**Homo sapiens VGF – Neurosecretory protein VGF**

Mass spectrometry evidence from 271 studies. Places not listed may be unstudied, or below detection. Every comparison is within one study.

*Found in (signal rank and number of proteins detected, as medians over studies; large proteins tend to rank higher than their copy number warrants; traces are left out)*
  pancreatic islets — #33 of 3600 (3 studies, 10 to 81)
  differentiated SH-SY5Y cells — #27 of 1300 (1 study)
  TT cells — #110 of 8100 (1 study)
  cortical neurons — #66 of 2200 (1 study)
  451Lu cells — #95 of 4000 (1 study)
  22Rv1 cells — #140 of 5200 (7 studies, 12 to 4000)
  prostate tumor orthograft (Homo sapiens with Mus musculus) — #110 of 3000 (1 study)
  cerebrospinal fluid — #87 of 720 (33 studies, middle half 64 to 130)
  K cells — #16 of 23 (1 study)
  CHME3 cells — #210 of 3800 (1 study)
  pheochromocytoma cells — #210 of 3600 (1 study)
  SH-SY5Y cells — #310 of 7000 (15 studies, middle half 78 to 790)
  motor cortex — #210 of 3000 (1 study)
  diffuse intrinsic pontine glioma cells — #220 of 2600 (1 study)
  pancreatic neuroendocrine neoplasm — #400 of 7000 (1 study)
  urine — #210 of 1700 (8 studies, middle half 77 to 370)
  substantia nigra — #430 of 4800 (3 studies, 420 to 1400)
  SK-N-SH cells — #360 of 3300 (1 study)
  SK-N-SH cells (Homo sapiens with Japanese encephalitis virus) — #360 of 3200 (1 study)
  KCNR cells — #620 of 8700 (1 study)
  pancreatic β-like cell spheroids — #330 of 2400 (1 study)
  SK-N-SH cells (Homo sapiens with West Nile virus) — #420 of 3200 (1 study)
  NB1 cells — #680 of 8300 (2 studies, 91 to 1300)
  vitreous humor — #190 of 600 (4 studies, 120 to 280)
  perirhinal cortex — #590 of 4900 (1 study)
  Mast97 cells — #860 of 8700 (1 study)
  prefrontal cortex — #870 of 8500 (1 study)
  Ewing sarcoma cells — #830 of 7300 (1 study)
  spinal cord — #280 of 820 (1 study)
  SK-N-SH cells (Homo sapiens with Severe acute respiratory syndrome coronavirus 2) — #670 of 4600 (1 study)
  MAST109 cells — #930 of 8700 (1 study)
  entorhinal cortex — #720 of 4800 (1 study)
  SK-N-BE(2) cells (Homo sapiens with Human alphaherpesvirus 3) — #790 of 5600 (1 study)
  iPSC-derived dopaminergic neurons — #1000 of 8800 (1 study)
  NBL-S cells — #710 of 3900 (1 study)
  MCF7-TR cells — #640 of 3100 (1 study)
  aqueous humor — #320 of 740 (6 studies, 180 to 520)
  Merkel cell carcinoma xenograft tumor (Homo sapiens with Mus musculus) — #1200 of 11000 (1 study)
  VCaP cells — #1200 of 7100 (1 study)
  induced neurons — #1100 of 5900 (5 studies, 170 to 2800)
  cerebral cortex — #1100 of 5500 (5 studies, 1100 to 2600)
  stem cell-derived islets — #1000 of 4700 (1 study)
  amygdala — #630 of 1700 (1 study)
  SK-N-BE(2) cells — #1300 of 6600 (2 studies, 1100 to 1500)
  premotor cortex — #1000 of 3700 (1 study)
  epithelial cells — #910 of 2900 (1 study)
  pluripotent stem cell-derived neurons — #1100 of 4100 (1 study)
  BE(2)-C cells — #1400 of 5400 (2 studies, 550 to 2200)
  brain — #1300 of 4500 (4 studies, 380 to 2000)
  iPSC-derived cortical neurons — #1300 of 4600 (1 study)
  CA1 region of hippocampus — #1400 of 5300 (1 study)
  subplate — #560 of 830 (1 study)
  hippocampal graft (Homo sapiens with Mus musculus) — #1700 of 7600 (1 study)
  paraganglioma — #1200 of 3500 (1 study)
  CHLA-266 cells — #1100 of 2700 (1 study)
  glioblastoma tumor — #1200 of 3100 (1 study)
  hippocampus — #1500 of 4200 (3 studies, 1100 to 1600)
  COR-L24 cells — #2100 of 8500 (1 study)
  iPSC-derived neuronal cells — #2000 of 7600 (1 study)
  temporal lobe — #1500 of 3800 (1 study)
  heart — #1100 of 2000 (1 study)
  neural progenitor cells — #1100 of 1800 (2 studies, 1000 to 1300)
  midbrain organoids — #1800 of 4400 (2 studies, 330 to 3300)
  SK-MEL-28 cells — #2300 of 7000 (2 studies, 940 to 3700)
  medulla oblongata — #1600 of 2900 (1 study)
  iPSC-derived midbrain dopaminergic neurons — #2400 of 6800 (2 studies, 32 to 4800)
  frontal cortex — #1800 of 3900 (4 studies, 460 to 3200)
  NCI-H660 cells — #2900 of 9500 (1 study)
  MEL202 R625G-DEG cells — #2600 of 7900 (1 study)
  neuroblastoma cells — #1800 of 3800 (1 study)
  GSC456 glioblastoma stem cells — #2500 of 7000 (1 study)
  temporal cortex — #1900 of 4300 (1 study)
  cerebral organoids — #2500 of 6800 (4 studies, 1200 to 4700)
  WaGa cells (Homo sapiens with Merkel cell polyomavirus) — #1900 of 4000 (1 study)
  craniopharyngioma — #1800 of 3600 (1 study)
  SK-N-BE(2)-C cells — #2100 of 4700 (1 study)
  middle temporal gyrus — #1800 of 3200 (1 study)
  sensorimotor cortex — #1800 of 3200 (1 study)
  H9 embryonic stem cells — #2200 of 4600 (1 study)
  cancer cell lines — #2800 of 7300 (1 study)
  blastocyst — #2500 of 5800 (1 study)
  cortical organoids — #2400 of 5500 (2 studies, 960 to 3900)
  MD55A3 cells — #3100 of 7700 (1 study)
  dorsolateral prefrontal cortex — #1900 of 2800 (1 study)
  iPSC-derived neurons — #3100 of 7500 (4 studies, 410 to 4400)
  embryonic stem cells — #3000 of 7200 (3 studies, 1700 to 5900)
  iPSC-derived neural cells — #3300 of 8300 (1 study)
  MCF-7 cells — #3100 of 7400 (5 studies, 1200 to 4900)
  PeTa cells — #2200 of 3700 (1 study)
  OMM2.3 cells — #2200 of 3300 (1 study)
  white matter — #3200 of 6900 (1 study)
  MCF7 and T47D cells — #3600 of 7400 (1 study)
  pancreatic tumor — #3800 of 8200 (2 studies, 3500 to 4100)
  A375 cells — #3200 of 5800 (7 studies, 650 to 6200)
  Ewing sarcoma xenograft tumors (Homo sapiens with Mus musculus) — #3400 of 5600 (1 study)
  renal proximal tubular epithelial cells (Homo sapiens with BK polyomavirus) — #3700 of 6400 (1 study)
  renal proximal tubular epithelial cells — #3700 of 6400 (1 study)
  SW480 cells — #3900 of 6900 (1 study)
  HCT116 cells — #4100 of 6700 (2 studies, 2300 to 5900)
  WM239A cells — #4200 of 7200 (1 study)
  H1299 cells — #4300 of 7300 (3 studies, 2600 to 4600)
  U2OS cells — #4500 of 7600 (3 studies, 3000 to 4700)
  A375R cells — #3900 of 5600 (1 study)
  lung — #5100 of 8800 (1 study)
  adrenal gland — #4400 of 6300 (1 study)
  BT-549 cells — #5000 of 7500 (1 study)
  induced pluripotent stem cells — #5600 of 8100 (5 studies, 4300 to 6500)
  embryoid bodies — #6100 of 9500 (1 study)
  foreskin fibroblasts — #5900 of 8800 (1 study)
  MDA-MB-468 cells — #7300 of 11000 (1 study)
  LS180 cells — #7500 of 11000 (1 study)

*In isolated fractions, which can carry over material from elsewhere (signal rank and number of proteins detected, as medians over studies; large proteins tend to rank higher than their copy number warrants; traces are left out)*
  HCC4018 cells, culture medium — #9 of 1500 (1 study)
  SH-SY5Y cells, mitochondria — #22 of 3000 (1 study)
  pancreatic cancer stem cells, culture medium — #20 of 1400 (1 study)
  H522 cells, culture medium — #21 of 1300 (1 study)
  NBL-S cells, plasma membrane — #50 of 4800 (1 study)
  pancreatic cancer cells, culture medium — #48 of 1300 (1 study)
  NB-19 cells, culture medium — #38 of 750 (1 study)
  NB-EBC1 cells, plasma membrane — #100 of 5000 (1 study)
  Kelly cells, culture medium — #41 of 690 (1 study)
  prefrontal cortex, extracellular vesicles — #48 of 820 (1 study)
  SH-SY5Y cells, cell surface — #89 of 2300 (1 study)
  pancreatic cells, culture medium — #37 of 370 (1 study)
  cerebrospinal fluid, depleted of abundant proteins — #53 of 750 (3 studies, 44 to 92)
  SW1573 cells, culture medium — #65 of 970 (1 study)
  NCI-H2081 cells, culture medium — #79 of 1400 (1 study)
  caudate nucleus, extracellular vesicles — #69 of 840 (1 study)
  H1975 cells, culture medium — #87 of 1200 (1 study)
  cerebrospinal fluid, bead-enriched fraction — #80 of 880 (1 study)
  SW480 cells, extracellular vesicles — #130 of 2000 (1 study)
  iPSC-derived motor neurons, synaptosomes — #190 of 3300 (1 study)
  hippocampus, extracellular vesicles — #100 of 870 (1 study)
  PANC-1 cells, culture medium — #160 of 2000 (2 studies, 43 to 280)
  HBEC34-KT cells, culture medium — #140 of 1400 (1 study)
  K562 cells, extracellular vesicles — #140 of 1200 (1 study)
  SK-N-BE(2)-C cells, plasma membrane — #320 of 4900 (1 study)
  pancreatic cancer cell lines, culture medium — #340 of 4100 (1 study)
  aqueous humor, depleted of abundant proteins — #130 of 530 (1 study)
  HCT116 cells, culture medium — #280 of 2400 (2 studies, 240 to 300)
  MIA PaCa-2 cells, culture medium — #240 of 1800 (2 studies, 160 to 320)
  SW480 cells, culture medium — #340 of 3700 (2 studies, 61 to 630)
  cerebral organoids, extracellular vesicles — #210 of 1300 (1 study)
  lung cancer cell lines, culture medium — #390 of 4100 (1 study)
  hippocampus, lysis buffer extract — #420 of 4300 (1 study)
  H2228 cells, culture medium — #240 of 1300 (1 study)
  cerebrospinal fluid, extracellular vesicles — #240 of 1300 (1 study)
  hippocampus, RIPA buffer extract — #450 of 4200 (1 study)
  induced pluripotent stem cells, culture medium — #310 of 1600 (1 study)
  tumoroids, culture medium — #220 of 760 (1 study)
  IMR-5 cells, plasma membrane — #550 of 4500 (1 study)
  cancer-associated fibroblasts, culture medium — #530 of 4100 (1 study)
  AsPC-1 cells, culture medium — #340 of 1300 (1 study)
  colorectal cancer cell lines, culture medium — #600 of 4100 (1 study)
  NGP cells, plasma membrane — #750 of 5500 (1 study)
  HCT116 cells, extracellular vesicles — #460 of 1800 (1 study)
  colorectal cancer organoids, culture medium — #660 of 3700 (1 study)
  angular gyrus, sarkosyl-insoluble fraction — #970 of 7500 (1 study)
  MCF-7 cells, extracellular vesicles — #550 of 2000 (1 study)
  SK-N-AS cells, plasma membrane — #910 of 4400 (1 study)
  neuroblastoma xenograft, plasma membrane — #920 of 4300 (1 study)
  SH-SY5Y cells, plasma membrane — #990 of 4600 (1 study)
  iPSC-derived astrocytes, culture medium — #840 of 3100 (1 study)

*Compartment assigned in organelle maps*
  nucleus (UniProt gives secreted and cytoplasmic vesicle) — NCI-H1568 cells, NCI-H727 cells

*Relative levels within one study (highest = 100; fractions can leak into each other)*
  autonomic ganglia cancer cell lines 100, skin cancer cell lines 18, pleura cancer cell lines 4, thyroid cancer cells 4, down to urinary tract cancer cells 2
  BT-549 cells 100, MCF7 cells 29, LCC2 cells 21, HCC1569 cells 19, down to SK-BR-3 cells 14
  MCF7 cells 100, MDA-MB-157 cells 87, HCC1143 cells 39, CAL-51 cells 38, down to T47D cells 24
  BT-549 cells 100, SUM185PE cells 39, HCC1937 cells 36, MDA-MB-453 cells 35, down to MDA-MB-231 cells 27
  G-361 cells 100, SK-MEL-3 cells 21, A375 cells 19, SH-4 cells 4, down to RPMI-7951 cells 1
  TT cells 100, COR-L24 cells 5
  spinal cord 100, subplate 28, cerebellar cortex 22, cerebellar white matter 17, down to cerebral cortex 11
  MCF7 cells 100, NCI-H2030 cells 29, SK-MEL-2 cells 18, BLM cells 15

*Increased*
  human 22Rv1 prostate cancer cells vs human RWPE-1 benign prostate epithelial cells | 22Rv1 prostate cancer cells vs benign RWPE-1 cells, both in MEM | quantified only in 22Rv1 (n=3)
  human A2780 ovarian cancer cells | 3D spheroid culture vs 2D monolayer culture | quantified only in Spheroid (n=3)
  human A375 melanoma cells | gemcitabine plus JNK-IN-8 vs gemcitabine alone | 2.1-fold (n=3)
  cortical neurons differentiated from human induced pluripotent stem cells vs neural progenitor cells differentiated from human induced pluripotent stem cells | neurons vs neural progenitor cells | 110-fold (n=6)
  10-week cortical organoids differentiated from human induced pluripotent stem cells vs human induced pluripotent stem cells (UCLiOO017-A-1 line) | cortical organoids (BrainPhys medium) vs undifferentiated iPSCs | quantified only in BrainPhys organoid (n=3)
  cultured human cells (FamC set) | Torin plus ATR inhibitor vs Torin alone | 2.9-fold (n=4)
  cultured human cells (FamB set) | Torin plus ATR inhibitor vs Torin alone | 3.6-fold (n=4)
  human neural stem cells differentiated in culture for 14 days vs human neural stem cells in culture | 14 days of differentiation (PBS) vs undifferentiated | 2.4-fold (n=3)
  serum-free conditioned medium (secretome) of human DLD1 colorectal cancer cells | TXNIP knockout vs non-targeting control | 1.9-fold (n=3)
  conditioned medium of patient-derived human glioblastoma cell lines MGG4, MGG6 and MGG8 | differentiated glioma cells vs glioma stem-like cells | 5.5-fold (n=3)
  human GSC456 glioblastoma stem cells | YRDC knockdown vs control knockdown, both in high threonine medium | 3.2-fold (n=4)
  human HCT116 cells with auxin-inducible degron-tagged UPF1 | auxin-induced UPF1 depletion (18 h) vs DMSO | 2.1-fold (n=5)
  human HCT116 cells with auxin-inducible degron-tagged UPF1 | auxin-induced UPF1 depletion (24 h) vs DMSO | 2.6-fold (n=4)
  human HEK293 Flp-In T-REx cells with tetracycline-induced KRAS-APEX2 fusion | KRAS G13D vs wild-type KRAS expression | quantified only in G13D (n=3)
  human HT-1080 fibrosarcoma cells | elesclomol with CuCl2 vs vehicle (DMSO) | 1.6-fold (n=3)
  human HT-1080 fibrosarcoma cells | RSL3 vs vehicle (DMSO) | 1.5-fold (n=3)
  human Huh7 hepatoma cells | 10 mM FAC vs untreated | 1.6-fold (n=4)
  human Huh7 hepatoma cells | 10 mM FAC with copper vs untreated | 1.9-fold (n=4)
  human IMR-32 neuroblastoma cells stably transduced with shRNA lentivirus | PHLDA1 silencing vs control shRNA | 8.9-fold (n=5)
  human hiPSC-derived Ngn2-induced neurons vs human hiPSCs | Ngn2-induced neurons (18 days) vs hiPSCs | 49-fold (n=2)
  human iPSC-derived NGN2-induced glutamatergic neurons | differentiation time point 10 vs time point 1 | 2.3-fold (n=2)
  H9 human embryonic stem cells differentiating into induced neurons by NGN2 induction | day 8 vs day 0 of neuronal differentiation | 1.8-fold (n=2)
  H9 human embryonic stem cells differentiating into induced neurons by NGN2 induction | day 10 vs day 0 of neuronal differentiation | 2.7-fold (n=2)
  H9 human embryonic stem cells differentiating into induced neurons by NGN2 induction | day 12 vs day 0 of neuronal differentiation | 2.2-fold (n=2)
  human iPSC-derived NGN2-induced glial-free excitatory neurons (igNeurons) differentiated from iPSCs | 9 days of differentiation vs undifferentiated iPSCs | 120-fold (n=3)
  human iPSC-derived NGN2-induced glial-free excitatory neurons (igNeurons) differentiated from iPSCs | day 40 neurons vs undifferentiated iPSCs | 120-fold (n=3)
  human iPSC-derived cells carrying doxycycline-inducible NGN2, cultured feeder-free | day 7 of neuronal induction vs undifferentiated iPSCs | 22-fold (n=3)
  human iPSC-derived cells carrying doxycycline-inducible NGN2, cultured feeder-free | day 14 of neuronal induction vs undifferentiated iPSCs | 27-fold (n=3)
  human induced pluripotent stem cells 201B7 vs human dermal fibroblasts HDF1388 in culture | iPSC 201B7 vs parental dermal fibroblasts | quantified only in iPSC (n=3)
  human KOLF2.1J iPSCs differentiated into neurons in culture | day 7 of neuronal differentiation vs undifferentiated iPSCs | 2.1-fold (n=5)
  human KOLF2.1J iPSCs differentiated into neurons in culture | day 10 of neuronal differentiation vs undifferentiated iPSCs | 6.1-fold (n=5)
  human KOLF2.1J iPSCs differentiated into neurons in culture | day 14 of neuronal differentiation vs undifferentiated iPSCs | 5.1-fold (n=5)
  human KOLF2.1J iPSCs differentiated into neurons in culture | day 21 of neuronal differentiation vs undifferentiated iPSCs | 3.5-fold (n=5)
  human KOLF2.1J iPSCs differentiated into neurons in culture | day 28 of neuronal differentiation vs undifferentiated iPSCs | 4.5-fold (n=5)
  human K029A melanoma cells | pitavastatin (24 h) vs DMSO, in BRAF-inhibitor resistant cells | 4.2-fold (n=3)
  human K029A melanoma cells | chronic BRAF-inhibitor resistant vs parental, both DMSO-treated | 4.7-fold (n=3)
  human K562 chronic myeloid leukemia cells and their imatinib-resistant derivative ImR | imatinib-resistant ImR vs parental K562, both drug-free | 2.2-fold (n=4)
  human LUHMES cells differentiated towards neurons in culture | day 15 of differentiation vs day 0, wild type | quantified only in WT day 15 (n=3)
  human MCF-7 breast cancer cells | FGF2 (24 h) vs control | 3700-fold (n=3)
  human MCF-7 breast cancer cells | FGF4 (24 h) vs control | 3200-fold (n=3)
  human MCF-7 breast cancer cells | FGF10 (24 h) vs control | 110-fold (n=3)
  human MCF7 breast cancer cells | long-term estrogen-deprived (LTED) vs parental, both serum-starved and unstimulated | quantified only in LTED 0 min (n=3)
  human MCF7 breast cancer cells | long-term estrogen-deprived (LTED) cells in their own estrogen-free medium vs parental cells in normal medium | 2.8-fold (n=3)
  human MCF7 breast cancer cells | long-term estrogen deprivation vs parental regular medium | 5.5-fold (n=3)
  human MIA PaCa-2 pancreatic cancer cells | JPH203 vs untreated | 1.6-fold (n=3)
  human MIA PaCa-2 pancreatic cancer cells | JPH203 plus MK-2206 vs JPH203 alone | 1.5-fold (n=3)
  conditioned medium of human MIA PaCa-2 cells | MMP15 siRNA vs control siRNA | 1.7-fold (n=3)
  human iPSC-derived patterned motor neurons | differentiation time point 10 vs time point 1 | 6.2-fold (n=2)
  human NB1 neuroblastoma cells | ALKAL2 (24 h) vs untreated | 1.6-fold (n=2)
  neural progenitor cells differentiated from human induced pluripotent stem cells vs human induced pluripotent stem cells | neural progenitor cells vs pluripotent stem cells | 4.8-fold (n=6)
  human OMM2.5 uveal melanoma cells expressing Cas9 with a doxycycline-inducible CDS2 sgRNA | doxycycline-induced CDS2 knockout vs DMSO vehicle | 4.8-fold (n=3)
  human PSN1 pancreatic cancer cells | JNJ-64619178 plus indisulam (96 h) vs DMSO | 2.3-fold (n=8)
  human induced pluripotent stem cell-derived retinal pigment epithelium monolayers | 12 h after enzymatic dissociation vs undissociated monolayer | 2.9-fold (n=3)
  human induced pluripotent stem cell-derived retinal pigment epithelium monolayers | 48 h after enzymatic dissociation vs undissociated monolayer | 3.1-fold (n=3)
  human SH-SY5Y neuroblastoma cells | retinoic acid (7 days) vs vehicle | 3.7-fold (n=3)
  human SH-SY5Y neuroblastoma cells | differentiated vs undifferentiated, wild type | 6.9-fold (n=3)
  human SH-SY5Y neuroblastoma cells | FT671 vs DMSO, undifferentiated | 10-fold (n=3)
  human SH-SY5Y neuroblastoma cells | retinoic acid in 10% FBS for 6 days vs undifferentiated | 7.2-fold (n=3)
  human SH-SY5Y neuroblastoma cells | retinoic acid then retinoic acid plus TPA in 10% FBS for 6 days vs undifferentiated | 11-fold (n=3)
  human SH-SY5Y neuroblastoma cells | retinoic acid in 3% FBS for 6 days vs undifferentiated | 8.6-fold (n=3)
  human SH-SY5Y neuroblastoma cells | retinoic acid then retinoic acid plus TPA in 3% FBS for 6 days vs undifferentiated | 12-fold (n=3)
  human SK-MEL-2 melanoma cells | CDS2 knockout vs control sgRNA | 3.2-fold (n=4)
  human SK-N-BE2 neuroblastoma cells | VZV infection (48 h) vs uninfected | 2.4-fold (n=12)
  human SK-N-BE2 neuroblastoma cells | VZV infection (22 h) vs uninfected | 2.7-fold (n=4)
  human SK-N-BE2 neuroblastoma cells | VZV infection (30 h) vs uninfected | 2.3-fold (n=4)
  human SK-N-BE2 neuroblastoma cells expressing Cas9 | MPP8 knockout vs non-targeting control | 1.7-fold (n=3)
  human SU-DHL-6 diffuse large B cell lymphoma cells | DOT1L inhibitor plus EZH2 inhibitor vs DMSO | quantified only in Combination (n=4)
  patient-derived SU-DIPGXIII diffuse midline glioma cells | FB23-2 (8 µM, 24 h) vs DMSO | quantified only in FB23-2 (n=3)
  intact dorsal forebrain-enriched telencephalic organoids grown from human H9 embryonic stem cells | day 60 vs day 40 | 2-fold (n=3)
  intact dorsal forebrain-enriched telencephalic organoids grown from human H9 embryonic stem cells | day 90 vs day 60 | 1.3-fold (n=3)
  human U2OS osteosarcoma cells | Nutlin-3a (24 h) vs DMSO, in parental cells | 2.1-fold (n=10)
  human U2OS cells | Bardoxolone vs DMSO | 2-fold (n=4)

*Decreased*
  human 22Rv1 prostate cancer cells | PeS-9 (4 µM, 48 h) vs DMSO vehicle | 1.7-fold (n=3)
  human A375 melanoma cells | auranofin vs untreated control | 2-fold (n=3)
  human A375 melanoma cells | vemurafenib (24 h) vs untreated | 1.9-fold (n=3)
  human A375 melanoma cells | riboflavin-deficient vs 1 µM riboflavin medium, 144 h | 2.4-fold (n=5)
  BRAF-inhibitor-resistant human A375R melanoma cells selected with PLX4032 | CR-1-31-B (10 nM, 36 h) vs DMSO | 2.2-fold (n=4)
  human A549 lung epithelial cells | A. baumannii outer membrane vesicles (100 μg/ml, 3 h) vs PBS | 3-fold (n=5)
  cerebrospinal fluid from human donors | 1% blood spike-in vs no blood | 1.8-fold (n=4)
  human cerebrospinal fluid | Alzheimer's disease vs control | 1.8-fold (n=15)
  cultured human cells (FamC set) | Torin plus CK2 inhibitor vs Torin alone | 1.6-fold (n=4)
  cultured human cells (FamB set) | Torin plus CK2 inhibitor vs Torin alone | 1.5-fold (n=4)
  embryoid bodies differentiated from human H9 embryonic stem cells vs human H9 embryonic stem cells | embryoid body differentiation vs undifferentiated stem cells | 1.9-fold (n=3)
  frontal cortex tissue homogenates from human donors | Alzheimer's disease (Braak 4-6) vs non-demented controls (Braak 0-3) | 2.3-fold (n=30)
  frontal cortex tissue homogenates from human donors | cerebral amyloid angiopathy vs non-demented controls (Braak 0-3) | 2.4-fold (n=5)
  secreted proteins in serum-free conditioned medium of human HS-5 bone marrow stromal cells | LYN knockout vs wild type | quantified only in LYN WT (n=3)
  H9 human embryonic stem cells differentiating into induced neurons by NGN2 induction | day 1 vs day 0 of neuronal differentiation | 3.7-fold (n=2)
  H9 human embryonic stem cells differentiating into induced neurons by NGN2 induction | day 2 vs day 0 of neuronal differentiation | 6.7-fold (n=2)
  H9 human embryonic stem cells differentiating into induced neurons by NGN2 induction | day 4 vs day 0 of neuronal differentiation | 4.9-fold (n=2)
  H9 human embryonic stem cells differentiating into induced neurons by NGN2 induction | day 6 vs day 0 of neuronal differentiation | 1.6-fold (n=2); this study has 2 more such comparisons
  human K029A melanoma cells | pitavastatin plus GGPP vs pitavastatin alone, in BRAF-inhibitor resistant cells | 4.2-fold (n=3)
  human MCF7 breast cancer cells | STARD7 shRNA knockdown vs control shRNA | quantified only in control (n=3)
  human MEL202 uveal melanoma cells with SF3B1 R625G mutation | talazoparib (50 nM, 48 h) vs DMSO | 1.8-fold (n=3)
  human NB1 neuroblastoma cells | ALKAL2 with lorlatinib vs ALKAL2 alone, 24 h | 3.2-fold (n=2)
  hSYN1::dTomato-positive cells FACS-sorted from telencephalic organoids grown from human H9 dual reporter stem cells | day 120 vs day 40 in hSYN1::dTomato+ neurons | 1.4-fold (n=3)
  neurons differentiated from human pluripotent stem cells | fragile X syndrome vs control | 1.8-fold (n=4)
  human SH-SY5Y neuroblastoma cells | heterozygous USP7 knockout vs wild type, undifferentiated | 2.2-fold (n=3)
  human SH-SY5Y neuroblastoma cells | heterozygous USP7 knockout vs wild type, differentiated | 1.9-fold (n=3)
  laser-microdissected grey matter of temporal cortex from human post-mortem brain | semantic dementia vs non-demented controls | 2.8-fold (n=22)
  urine of adult people | CKD stage 5 vs healthy controls | 9.7-fold (n=6)
  urine of adult people | CKD stage 5 vs CKD stage 1 | 4.9-fold (n=9)
  human WaGa Merkel cell carcinoma cells | TA shRNA knockdown vs wild type (10 days) | 2.1-fold (n=3)

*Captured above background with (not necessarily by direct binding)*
  newly synthesized proteins enriched by click chemistry from culture medium of human A375 melanoma cells | AHA-labeled newly synthesized protein enrichment vs methionine-only negative control, both untreated | quantified only in AHA control (n=4)
  streptavidin pull-downs from human HCT116 cells | PSMB4-tagged pull-down vs untagged wild-type control, not crosslinked | 3.8-fold (n=3)
  streptavidin pull-downs from in situ SDA-photo-crosslinked human HCT116 cells | biotin-tagged PSMB4 pull-down vs untagged wild-type control, both crosslinked | 2.4-fold (n=3)
  anti-His pull-downs from human HEK293T Flp-In T-REx cells after DSP cross-linking and digitonin lysis | AFG3L2 E408Q-His pull-down vs cells without His-tagged bait | 3.4-fold (n=4)
  co-immunoprecipitations from nuclear fractions of human NCI-H660 cells | anti-BAF155 pull-down vs rabbit IgG control | quantified only in BAF155 H660 (n=3)

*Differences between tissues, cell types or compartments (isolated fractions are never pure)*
  extracellular vesicles isolated by density gradient from postmortem brain tissue of individuals with Alzheimer's disease | density fraction 7 (mitochondria-enriched EVs) vs fraction 4 (endo-lysosomal-enriched EVs) | 1.9-fold lower (n=8)
  cortical brain tissue of healthy adult humans | isolated cerebral vessels vs bulk cortical tissue | 4-fold lower (n=4)
  Homo sapiens cerebrospinal fluid | extracellular vesicles vs input CSF | 9.2-fold lower (n=2, technical repeats)
  Homo sapiens iPSC-derived cortical neurons | neurites vs somata, wild-type ZNF804A | 1.7-fold higher (n=5)
  Homo sapiens | islets vs exocrine tissue, non-pregnant | 35-fold higher (n=6)
  Homo sapiens | PC3 vs 22RV1 cells, both vehicle controls in full medium | 110-fold lower (n=2)
  formalin-fixed paraffin-embedded mid-gestation human fetal brain tissue (14-16 gestational weeks) | spinal cord vs cerebral cortex | 8.2-fold higher (n=6)
  laser-microdissected formalin-fixed post-mortem human brain tissue | white matter vs cortex in control brain | 11-fold lower (n=3)

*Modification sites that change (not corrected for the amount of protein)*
  S199 phosphorylation (O15240): human ML-1 cells | 10% serum (10 min) vs untreated | 9.5-fold higher (n=4)
  S420 phosphorylation (O15240): human pancreatic ductal adenocarcinoma cells | copanlisib (24 h) vs vehicle control (24 h) | 3.1-fold higher (n=3)
  S420 phosphorylation (O15240): human pancreatic ductal adenocarcinoma cells | copanlisib plus subasumstat (24 h) vs vehicle control (24 h) | 5.5-fold higher (n=3)
  S420 phosphorylation (O15240): human pluripotent stem cells differentiating into cerebral organoids | 1 day vs 0 min of differentiation | 2.2-fold lower (n=4)
  S420 phosphorylation (O15240): human pluripotent stem cells differentiating into cerebral organoids | 4 days vs 0 min of differentiation | 2.3-fold lower (n=4)
  S420 phosphorylation (O15240): human pluripotent stem cells differentiating into cerebral organoids | 8 days vs 0 min of differentiation | 1.7-fold lower (n=4)